Title: Serine/threonine-protein phosphatase BSL1 (BSL1) in Arabidopsis thaliana

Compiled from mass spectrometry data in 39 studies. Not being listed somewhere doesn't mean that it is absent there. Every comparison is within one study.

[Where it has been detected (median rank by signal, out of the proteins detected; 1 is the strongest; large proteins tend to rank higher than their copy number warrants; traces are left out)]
leaf epidermis: rank 420 of 3700 (1 study)
leaf epidermis (Arabidopsis thaliana with Fusarium graminearum): rank 500 of 3600 (1 study)
seedling: rank 1700 of 5000 (11 studies, middle half 1600 to 2200)
leaf: rank 1400 of 3100 (7 studies, 590 to 2100)
root: rank 2400 of 5700 (6 studies, 1900 to 3100)
seed: rank 2800 of 7800 (1 study)
whole plant: rank 2200 of 4600 (5 studies, 1700 to 2300)
cultured cells: rank 2600 of 5100 (2 studies, 1500 to 3700)
shoot: rank 2700 of 4400 (5 studies, 1400 to 4100)
rosette: rank 2500 of 3800 (3 studies, 1300 to 3600)
cell suspension culture: rank 3100 of 4800 (1 study)

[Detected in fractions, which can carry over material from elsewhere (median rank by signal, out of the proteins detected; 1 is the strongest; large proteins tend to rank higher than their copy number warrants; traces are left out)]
leaf, ammonium sulfate fraction: rank 200 of 1300 (1 study)
seed, polysomes: rank 1700 of 6400 (1 study)

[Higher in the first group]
Cvi-0 vs Col-0, imbibed seeds, monosomal fraction [seeds of Arabidopsis thaliana accession Cvi-0 vs seeds of Arabidopsis thaliana accession Col-0]: 2.2-fold (n=3)
bpg2-2 mutant vs wild type [3-day-old Arabidopsis thaliana seedlings]: 3.7-fold (n=3)
bpg2 mutant with heterozygous uS10c deletion vs wild type [3-day-old Arabidopsis thaliana seedlings]: 3.6-fold (n=3)
150 mM NaCl for 2 days vs untreated, in Col-0 [seedlings of Arabidopsis thaliana Col-0]: 1.6-fold (n=3)
var1-1 mutant vs wild type, under cold stress at 12 °C [whole Arabidopsis thaliana plants]: 1.7-fold (n=3)
carbon starvation vs control with carbon, in atg7 knockout [Arabidopsis thaliana plants]: 1.6-fold (n=4)
nitrogen starvation vs control with nitrogen, in atg8 nine-gene mutant [Arabidopsis thaliana plants]: 1.5-fold (n=4)